# Ubiquitin conjugating enzyme E2 G2 (UBE2G2) in Canis lupus

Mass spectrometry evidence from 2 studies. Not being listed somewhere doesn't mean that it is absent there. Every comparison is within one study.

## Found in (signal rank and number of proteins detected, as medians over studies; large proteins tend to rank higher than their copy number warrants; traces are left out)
- endothelial colony-forming cells | #3500 of 7200 (1 study)

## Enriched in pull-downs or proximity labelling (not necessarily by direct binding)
- claudin 11 pull-down vs GFP alone, in anti-GFP pull-downs from MDCK-C7 cells expressing tagged human claudins or GFP: 6x (n=4)
- claudin 12 pull-down vs GFP alone, in anti-GFP pull-downs from MDCK-C7 cells expressing tagged human claudins or GFP: 3.2x (n=4)
- claudin 15 pull-down vs GFP alone, in anti-GFP pull-downs from MDCK-C7 cells expressing tagged human claudins or GFP: 3.2x (n=4)
- claudin 5 pull-down vs GFP alone, in anti-GFP pull-downs from MDCK-C7 cells expressing tagged human claudins or GFP: 2.8x (n=4)